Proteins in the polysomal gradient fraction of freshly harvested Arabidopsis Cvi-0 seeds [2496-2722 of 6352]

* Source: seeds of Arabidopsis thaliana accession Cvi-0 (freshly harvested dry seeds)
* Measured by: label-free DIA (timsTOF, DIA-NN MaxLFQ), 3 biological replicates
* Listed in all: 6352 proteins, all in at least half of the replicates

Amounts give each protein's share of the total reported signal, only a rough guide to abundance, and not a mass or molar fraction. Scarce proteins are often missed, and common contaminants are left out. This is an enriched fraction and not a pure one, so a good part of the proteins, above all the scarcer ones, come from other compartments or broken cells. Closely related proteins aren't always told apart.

| gene name | name | share (ppm) | seen in | known location |
| --- | --- | --- | --- | --- |
| At5g45020 | AT5g45020/K21C13_21 | 39 | 3/3 |  |
| SE | Serrate RNA effector molecule | 39 | 3/3 | nucleus |
| RP2 | Pyruvate, phosphate dikinase regulatory protein 2 | 39 | 3/3 | cytoplasm |
| At3g27325 | GPI inositol-deacylase | 39 | 3/3 |  |
| T5P19_110 | GroES-like zinc-binding alcohol dehydrogenase family protein | 39 | 3/3 |  |
| FPGS1 | Folylpolyglutamate synthase | 39 | 3/3 | plastid and chloroplast |
| At3g46100 | Histidine--tRNA ligase, chloroplastic/mitochondrial | 39 | 3/3 | plastid and chloroplast |
| PCAP1 | Plasma membrane-associated cation-binding protein 1 | 39 | 3/3 | cell membrane and cytoplasm |
| KAT5 | 3-ketoacyl-CoA thiolase 5, peroxisomal | 39 | 3/3 | peroxisome |
| FAAH | Fatty acid amide hydrolase | 39 | 3/3 | endoplasmic reticulum and cell membrane |
| ATEH2 | Calcium-binding EF hand family protein | 38 | 3/3 |  |
| UBP13 | Ubiquitin C-terminal hydrolase 13 | 38 | 3/3 |  |
| CSN1 | COP9 signalosome complex subunit 1 | 38 | 3/3 | cytoplasm and nucleus |
| WIN1 | Acetylornithine aminotransferase, chloroplastic/mitochondrial | 38 | 3/3 | plastid and chloroplast |
| FTRC | Ferredoxin-thioredoxin reductase catalytic chain, chloroplastic | 38 | 3/3 | plastid and chloroplast |
| SOV | Inactive exonuclease DIS3L2 | 38 | 3/3 | cytoplasm |
| At3g07030 | Alba DNA/RNA-binding protein | 38 | 2/3 |  |
| At5g25820 | Exostosin family protein | 38 | 3/3 |  |
| At4g24830 | Argininosuccinate synthase, chloroplastic | 38 | 3/3 | plastid and chloroplast |
| UKL2 | Uridine/cytidine kinase UKL1, chloroplastic | 38 | 3/3 | plastid and chloroplast |
| PTI11 | PTI1-like tyrosine-protein kinase 1 | 38 | 3/3 | cell membrane |
| DTX40 | Protein DETOXIFICATION 40 | 38 | 3/3 | vacuole |
| At3g19870 | AP-5 complex subunit beta-like protein | 38 | 3/3 |  |
| At3g12390 | Nascent polypeptide-associated complex subunit alpha-like protein 1 | 38 | 3/3 |  |
| PAT1 | Anthranilate phosphoribosyltransferase, chloroplastic | 38 | 2/3 | plastid and chloroplast |
| At3g56820 | AT3g56820/T8M16_150 | 38 | 3/3 |  |
| APE1 | Acclimation of photosynthesis to environment | 38 | 3/3 |  |
| GCL1 | LanC-like protein GCL1 | 38 | 3/3 |  |
| C50 | Chaperone protein dnaJ 50 | 38 | 3/3 | endoplasmic reticulum |
| NIT3 | Nitrilase 3 | 38 | 3/3 | cell membrane |
| OMR1 | Threonine dehydratase biosynthetic, chloroplastic | 38 | 3/3 | plastid and chloroplast |
| RPL21M | Large ribosomal subunit protein bL21m | 38 | 3/3 | mitochondrion |
| MCCB | Methylcrotonoyl-CoA carboxylase beta chain, mitochondrial | 38 | 3/3 | mitochondrion |
| PAPP5 | Serine/threonine-protein phosphatase 5 | 38 | 3/3 | endoplasmic reticulum and nucleus |
| MOR1 | Protein MOR1 | 38 | 3/3 | cytoplasm and cytoskeleton |
| RBG2 | Glycine-rich RNA-binding protein 2, mitochondrial | 38 | 3/3 | mitochondrion and secreted |
| PDX11 | Pyridoxal 5'-phosphate synthase subunit PDX1.1 | 38 | 3/3 | cytoplasm |
| BASS2 | Sodium/pyruvate cotransporter BASS2, chloroplastic | 38 | 2/3 | membrane and plastid |
| ORG4 | OBP3-responsive protein 4 (ORG4) | 38 | 3/3 |  |
| PAH2 | Phosphatidate phosphatase PAH2 | 38 | 3/3 | cytoplasm and cytosol |
| CDKA-1 | Cyclin-dependent kinase A-1 | 38 | 3/3 | cytoplasm and nucleus |
| PFP-BETA2 | Pyrophosphate--fructose 6-phosphate 1-phosphotransferase subunit beta 2 | 38 | 3/3 | cytoplasm |
| MBB18.19 | Translation initiation factor eIF2B subunit delta | 38 | 3/3 |  |
| PEX11D | Peroxisomal membrane protein 11D | 38 | 2/3 | peroxisome |
| UXS5 | UDP-glucuronic acid decarboxylase 5 | 38 | 3/3 | cytoplasm |
| SG1 | protein SLOW GREEN 1, chloroplastic | 37 | 3/3 | plastid and chloroplast |
| AGT1 | Serine--glyoxylate aminotransferase | 37 | 3/3 | peroxisome |
| At2g18900 | Transducin/WD40 repeat-like superfamily protein | 37 | 3/3 |  |
| CARK1 | Receptor-like cytoplasmic kinase 1 | 37 | 3/3 | cytoplasm and cytosol |
| At5g59250 | D-xylose-proton symporter-like 3, chloroplastic | 37 | 3/3 | plastid and chloroplast |
| At4g33820 | Endo-1,4-beta-xylanase 5-like | 37 | 3/3 |  |
| SSL8 | Protein STRICTOSIDINE SYNTHASE-LIKE 8 | 37 | 3/3 | vacuole |
| At1g60690 | Probable aldo-keto reductase 3 | 37 | 3/3 |  |
| PME44 | Probable pectinesterase/pectinesterase inhibitor 44 | 37 | 2/3 | secreted and cell wall |
| MNS3 | Mannosyl-oligosaccharide 1,2-alpha-mannosidase MNS3 | 37 | 3/3 | Golgi |
| PNC1 | Peroxisomal adenine nucleotide carrier 1 | 37 | 3/3 | peroxisome |
| ISTL2 | At1g25420/F2J7_16 | 37 | 3/3 |  |
| PHS1 | Alpha-glucan phosphorylase 1 | 37 | 3/3 | plastid and chloroplast |
| At1g20970 | Calponin-like domain protein | 37 | 3/3 |  |
| SES1 | Nucleophosmin | 37 | 3/3 |  |
| PVA13 | Vesicle-associated protein 1-3 | 37 | 3/3 | endoplasmic reticulum |
| At5g16590 | Probable inactive receptor kinase At5g16590 | 37 | 3/3 | cell membrane |
| ATR1 | NADPH--cytochrome P450 reductase 1 | 37 | 3/3 | endoplasmic reticulum |
| At3g11620 | Alpha/beta-Hydrolases superfamily protein | 37 | 3/3 |  |
| DHAR3 | Glutathione S-transferase DHAR3, chloroplastic | 37 | 3/3 | plastid and chloroplast |
| CBSDUFCH2/CBSDUFCH1 | DUF21 domain-containing protein At1g55930, chloroplastic | 37 | 3/3 | plastid and chloroplast |
| At4g38760 | Nucleoporin (DUF3414) | 37 | 3/3 |  |
| RPL13 | Large ribosomal subunit protein uL13c | 37 | 2/3 | plastid and chloroplast |
| At5g09300 | 2-oxoisovalerate dehydrogenase subunit alpha 2, mitochondrial | 37 | 3/3 | mitochondrion |
| RIDA | Reactive Intermediate Deaminase A, chloroplastic | 37 | 3/3 | plastid and chloroplast |
| ILP1 | F20D23.9 protein | 37 | 3/3 |  |
| WAV2 | Alpha/beta hydrolase domain-containing protein WAV2 | 37 | 2/3 | cell membrane |
| SKIP16 | F-box protein SKIP16 | 37 | 3/3 |  |
| IMK2 | Probably inactive leucine-rich repeat receptor-like protein kinase IMK2 | 37 | 3/3 | cell membrane |
| ABCB27 | ABC transporter B family member 27 | 37 | 3/3 | vacuole |
| CLSC5 | Probable methyltransferase At1g29790 | 37 | 3/3 | Golgi |
| At5g44380 | Berberine bridge enzyme-like 24 | 37 | 3/3 | secreted and cell wall |
| At4g27270/FQR1 | Probable NAD(P)H dehydrogenase (quinone) FQR1-like 1 | 37 | 3/3 | cell membrane |
| At4g33625 | At4g33625 | 37 | 3/3 |  |
| WHY3 | Single-stranded DNA-binding protein WHY3, chloroplastic | 37 | 3/3 | plastid and chloroplast |
| F22G10.1 | K+-H+ exchange-like protein | 37 | 3/3 |  |
| VPS51 | Vacuolar protein sorting-associated protein 51 homolog | 37 | 3/3 | Golgi and recycling endosome |
| NAT6 | Nucleobase-ascorbate transporter 6 | 37 | 2/3 | membrane |
| MTHFR2 | Methylenetetrahydrofolate reductase (NADH) 2 | 37 | 3/3 |  |
| At3g13210 | Crooked neck protein, putative / cell cycle protein | 37 | 3/3 |  |
| PME31 | Pectinesterase 31 | 37 | 3/3 |  |
| HOP1 | Hsp70-Hsp90 organizing protein 1 | 36 | 3/3 | cytoplasm and nucleus |
| ATOZI1 | AT0ZI1 protein | 36 | 2/3 |  |
| ECI2 | Enoyl-CoA delta isomerase 2, peroxisomal | 36 | 2/3 | peroxisome |
| PRMT14 | Probable histone-arginine methyltransferase 1.4 | 36 | 3/3 | nucleus and cytoplasm |
| PATROL1 | Protein unc-13 homolog | 36 | 3/3 | cytoplasm and cell membrane |
| At5g09450 | Pentatricopeptide repeat-containing protein At5g09450, mitochondrial | 36 | 3/3 | mitochondrion |
| NEF1 | No exine formation 1 | 36 | 3/3 |  |
| At5g16450/At3g02770 | Putative 4-hydroxy-4-methyl-2-oxoglutarate aldolase 2 | 36 | 3/3 |  |
| At3g05500 | REF/SRPP-like protein At3g05500 | 36 | 3/3 |  |
| HDT3 | Histone deacetylase HDT3 | 36 | 3/3 | nucleus and nucleolus |
| At3g45090/At5g60760 | P-loop NTPase domain-containing protein LPA1 homolog 2 | 36 | 2/3 |  |
| PAP26 | Bifunctional purple acid phosphatase 26 | 36 | 3/3 | vacuole |
| At5g19590 | At5g19590 | 36 | 3/3 |  |
| ARID3 | AT-rich interactive domain-containing protein 3 | 36 | 3/3 | nucleus |
| T17J13.200 | RING-type E3 ubiquitin transferase | 36 | 3/3 |  |
| UEV1D | Ubiquitin-conjugating enzyme E2 variant 1D | 36 | 3/3 |  |
| DEX1 | Protein DEFECTIVE IN EXINE FORMATION 1 | 36 | 3/3 | cell membrane |
| At2g29340 | Tropinone reductase homolog At2g29340 | 36 | 3/3 |  |
| GPX3 | Probable glutathione peroxidase 3, mitochondrial | 36 | 3/3 | mitochondrion |
| FAX1 | Protein FATTY ACID EXPORT 1, chloroplastic | 36 | 3/3 | plastid and chloroplast |
| At5g27670 | Probable histone H2A.5 | 36 | 2/3 | nucleus and chromosome |
| T18N14.110 | Pulmonary surfactant-associated protein B | 36 | 2/3 |  |
| NPF3.1 | Protein NRT1/ PTR FAMILY 3.1 | 36 | 3/3 | membrane |
| SCAMP5 | Secretory carrier-associated membrane protein 5 | 36 | 2/3 | cell membrane and cytoplasmic vesicle |
| AAE1 | Butanoate--CoA ligase AAE1 | 36 | 3/3 | peroxisome |
| EFTS | Elongation factor Ts, mitochondrial | 36 | 3/3 | mitochondrion |
| U2B'' | U2 small nuclear ribonucleoprotein B'' | 36 | 2/3 | nucleus and cajal body |
| VPS52 | Vacuolar protein sorting-associated protein 52 A | 36 | 3/3 | Golgi and endosome membrane |
| PFK5 | ATP-dependent 6-phosphofructokinase 5, chloroplastic | 36 | 3/3 | plastid and chloroplast |
| At3g61480 | Quinoprotein amine dehydrogenase, beta chain-like RIC1-like guanyl-nucleotide exchange factor | 36 | 3/3 |  |
| At5g48970 | Mitochondrial thiamine diphosphate carrier 2 | 36 | 3/3 | mitochondrion |
| GMII | Alpha-mannosidase 2 | 36 | 3/3 | Golgi |
| At5g08300 | Succinate--CoA ligase [ADP-forming] subunit alpha-1, mitochondrial | 36 | 3/3 | mitochondrion |
| VIP6 | Protein CTR9 homolog | 36 | 3/3 | nucleus |
| At5g27490 | Protein YIP | 36 | 3/3 |  |
| At4g38370 | Phosphoglycerate mutase family protein | 36 | 3/3 |  |
| AAE7 | Acetate/butyrate--CoA ligase AAE7, peroxisomal | 36 | 3/3 | peroxisome |
| At5g16930 | AAA-type ATPase family protein | 36 | 3/3 |  |
| UKL1 | Uridine/cytidine kinase UKL1, chloroplastic | 36 | 3/3 | plastid and chloroplast |
| RPL21 | Large ribosomal subunit protein bL21c | 36 | 3/3 | plastid and chloroplast |
| At1g36280 | Adenylosuccinate lyase | 36 | 3/3 |  |
| DPMS1 | Dolichol-phosphate mannosyltransferase subunit 1 | 36 | 2/3 | endoplasmic reticulum |
| At2g34040 | Apoptosis inhibitory protein 5 (API5) | 36 | 3/3 |  |
| CYP38 | Peptidyl-prolyl cis-trans isomerase CYP38, chloroplastic | 36 | 3/3 | plastid and chloroplast |
| At3g08740 | Elongation factor P (EF-P) family protein | 36 | 3/3 |  |
| XXT5 | Probable xyloglucan 6-xylosyltransferase 5 | 36 | 3/3 | Golgi |
| UGT71C5 | UDP-glycosyltransferase 71C5 | 36 | 3/3 |  |
| WRKY32 | Probable WRKY transcription factor 32 | 36 | 3/3 | nucleus |
| At2g26780 | ARM repeat superfamily protein | 35 | 3/3 |  |
| REC2 | Protein REDUCED CHLOROPLAST COVERAGE 2 | 35 | 3/3 | nucleus and cytoplasm |
| At3g19950 | E3 ubiquitin-protein ligase RING1-like | 35 | 3/3 |  |
| At2g26750 | soluble epoxide hydrolase | 35 | 2/3 |  |
| At4g17550 | Putative glycerol-3-phosphate transporter 4 | 35 | 2/3 | membrane |
| At4g12680 | Expressed protein | 35 | 3/3 |  |
| EMB1796 | Pentatricopeptide repeat-containing protein At3g49240, mitochondrial | 35 | 2/3 | mitochondrion |
| PDCB4 | PLASMODESMATA CALLOSE-BINDING PROTEIN 4 | 35 | 3/3 | cell membrane and cell junction |
| SWEETIE | Protein SWEETIE | 35 | 3/3 |  |
| CDC48B | Cell division control protein 48 homolog B | 35 | 3/3 | nucleus and cytoplasm |
| MCI2.1 | P-loop containing nucleoside triphosphate hydrolases superfamily protein | 35 | 3/3 |  |
| PARP1 | Poly [ADP-ribose] polymerase 1 | 35 | 3/3 | nucleus |
| At5g27430 | Signal peptidase complex subunit 3B | 35 | 3/3 | endoplasmic reticulum |
| AAO2 | Indole-3-acetaldehyde oxidase | 35 | 2/3 | cytoplasm |
| At1g78140 | Uncharacterized methyltransferase At1g78140, chloroplastic | 35 | 3/3 | plastid and chloroplast |
| PPA6 | Soluble inorganic pyrophosphatase 6, chloroplastic | 35 | 3/3 | plastid and chloroplast |
| At1g22930 | T-complex protein 11 | 35 | 3/3 |  |
| DIT2-2 | Dicarboxylate transporter 2.2, chloroplastic | 35 | 2/3 | plastid and chloroplast |
| BCA1 | Beta carbonic anhydrase 1, chloroplastic | 35 | 3/3 | plastid and chloroplast |
| NTR2 | Thioredoxin reductase 2 | 35 | 3/3 | cytoplasm and mitochondrion |
| IMP1B | Mitochondrial ATP-independent inner membrane protease subunit 2 | 35 | 3/3 | mitochondrion |
| At5g56260 | Putative 4-hydroxy-4-methyl-2-oxoglutarate aldolase 3 | 35 | 3/3 |  |
| At2g18630 | UPF0496 protein At2g18630 | 35 | 3/3 | membrane |
| At1g33680 | KH domain-containing protein | 35 | 3/3 |  |
| PAWH1 | Tryptophan RNA-binding attenuator protein-like protein | 35 | 3/3 |  |
| rpoB | DNA-directed RNA polymerase subunit beta | 35 | 3/3 | plastid and chloroplast |
| At2g36480 | Pre-mRNA cleavage complex 2 Pcf11-like protein | 35 | 3/3 |  |
| MYJ24.15 | Zinc finger, C3HC4 type (RING finger) family protein | 35 | 3/3 |  |
| NOL | Chlorophyll(ide) b reductase NOL, chloroplastic | 35 | 3/3 | plastid and chloroplast |
| PER17 | Peroxidase 17 | 35 | 3/3 | secreted and vacuole |
| PDIL5-3 | Protein disulfide-isomerase 5-3 | 35 | 3/3 | membrane |
| MSR2 | Protein MANNAN SYNTHESIS-RELATED 2 | 35 | 3/3 | Golgi |
| SEC5B | Exocyst complex component SEC5B | 35 | 3/3 |  |
| PHYB | Phytochrome B | 35 | 3/3 | cytoplasm and nucleus |
| TANG1 | Symplekin | 35 | 3/3 |  |
| HSP17.8/HSP17.6A | 17.8 kDa class I heat shock protein | 35 | 3/3 | cytoplasm |
| CIPK26 | CBL-interacting serine/threonine-protein kinase 26 | 35 | 3/3 | cell membrane |
| NMD3 | 60S ribosomal export protein NMD3 | 35 | 3/3 |  |
| NUP160 | Nuclear pore complex protein NUP160 | 35 | 3/3 | nucleus and nuclear pore complex |
| NTF2A | Nuclear transport factor 2A | 35 | 2/3 | cytoplasm and nucleus |
| At3g17900 | AT3g17900/MEB5_12 | 35 | 3/3 |  |
| NAR1 | Protein NAR1 | 35 | 3/3 | nucleus and cytoplasm |
| At2g36580 | Pyruvate kinase | 35 | 3/3 |  |
| PRA1A2 | PRA1 family protein A2 | 35 | 2/3 | endosome membrane |
| CYP705A32 | Cytochrome P450, family 705, subfamily A, polypeptide 32 | 34 | 3/3 |  |
| MDAR2 | Monodehydroascorbate reductase 2 | 34 | 3/3 | cytoplasm |
| At5g22020 | At5g22020 | 34 | 3/3 |  |
| FRO2 | Ferric reduction oxidase 2 | 34 | 3/3 | cell membrane |
| SDRA | Short-chain dehydrogenase/reductase SDRA | 34 | 2/3 | peroxisome |
| PDL2 | Pterin-4-alpha-carbinolamine dehydratase 2, mitochondrial | 34 | 3/3 | mitochondrion |
| At5g58950 | At5g58950 | 34 | 3/3 |  |
| PLMT | Phosphatidyl-N-methylethanolamine N-methyltransferase | 34 | 2/3 | endoplasmic reticulum |
| PANK2 | Pantothenate kinase 2 | 34 | 3/3 |  |
| At1g30680 | Twinkle homolog protein, chloroplastic/mitochondrial | 34 | 3/3 | plastid and chloroplast |
| BSK1 | Serine/threonine-protein kinase BSK1 | 34 | 3/3 | cell membrane |
| AHA11 | ATPase 11, plasma membrane-type | 34 | 3/3 | membrane |
| CUL3A | Cullin-3A | 34 | 3/3 |  |
| At5g18500 | Probable receptor-like protein kinase At5g18500 | 34 | 3/3 | cell membrane |
| ARID4 | AT-rich interactive domain-containing protein 4 | 34 | 3/3 | nucleus |
| At3g18860 | AT3g18860/MCB22_3 | 34 | 3/3 |  |
| At2g33255 | Haloacid dehalogenase-like hydrolase domain-containing protein At2g33255 | 34 | 3/3 |  |
| NOP5-1 | Probable nucleolar protein 5-1 | 34 | 3/3 | nucleus and nucleolus |
| ARPN | Basic blue protein | 34 | 2/3 | secreted and extracellular space |
| At2g38465 | Expressed protein | 34 | 3/3 |  |
| At5g13260 | Myosin | 34 | 3/3 |  |
| At3g55600 | At3g55600 | 34 | 3/3 |  |
| RPN8B | 26S proteasome non-ATPase regulatory subunit 7 homolog B | 34 | 2/3 |  |
| GEP | Probable glutamyl endopeptidase, chloroplastic | 34 | 3/3 | plastid and chloroplast |
| At4g30990 | ARM repeat superfamily protein | 34 | 3/3 |  |
| GC1 | Golgin candidate 1 | 34 | 3/3 | Golgi |
| AXR4 | Protein AUXIN RESPONSE 4 | 34 | 3/3 | endoplasmic reticulum |
| At1g57770 | FAD/NAD(P)-binding oxidoreductase family protein | 34 | 3/3 |  |
| LCKB2 | Sphingoid long-chain bases kinase 2, mitochondrial | 34 | 3/3 | mitochondrion |
| IMPA4 | Importin subunit alpha-4 | 34 | 3/3 | nucleus |
| PLR3 | Probable pinoresinol-lariciresinol reductase 3 | 34 | 3/3 |  |
| At4g14360 | Probable methyltransferase PMT3 | 34 | 3/3 | Golgi |
| PROC1 | Pyrroline-5-carboxylate reductase | 34 | 2/3 | cytoplasm |
| PAP12 | Probable plastid-lipid-associated protein 12, chloroplastic | 34 | 3/3 | plastid and chloroplast |
| SRP-54C | Signal recognition particle subunit SRP54 3 | 34 | 3/3 | cytoplasm and endoplasmic reticulum |
| NOC3 | Nucleolar complex-associated protein 3 | 34 | 3/3 | nucleus and nucleolus |
| GSTU26 | Glutathione S-transferase U26 | 34 | 2/3 | cytoplasm and cytosol |
| MDB19.5 | Alpha/beta-Hydrolases superfamily protein | 34 | 2/3 |  |
| ACR12 | ACT domain-containing protein ACR12 | 34 | 2/3 | plastid and chloroplast |
| OASB | Cysteine synthase, chloroplastic/chromoplastic | 34 | 3/3 | plastid and chloroplast |
| ESP4 | HEAT repeat-containing protein | 34 | 2/3 |  |
| At1g21680 | DPP6 N-terminal domain-like protein | 34 | 3/3 |  |
| HMT3 | Homocysteine S-methyltransferase 3 | 33 | 3/3 |  |
| At2g34970 | Translation initiation factor eIF2B subunit epsilon | 33 | 3/3 |  |
| ALDH10A9 | Aminoaldehyde dehydrogenase ALDH10A9, peroxisomal | 33 | 3/3 | peroxisome |
| TPS11 | Probable alpha,alpha-trehalose-phosphate synthase [UDP-forming] 11 | 33 | 3/3 |  |
| At5g26110 | non-specific serine/threonine protein kinase | 33 | 3/3 |  |
| DEGP8 | Protease Do-like 8, chloroplastic | 33 | 3/3 | plastid and chloroplast |
| CPEFG | Elongation factor G, chloroplastic | 33 | 3/3 | plastid and chloroplast |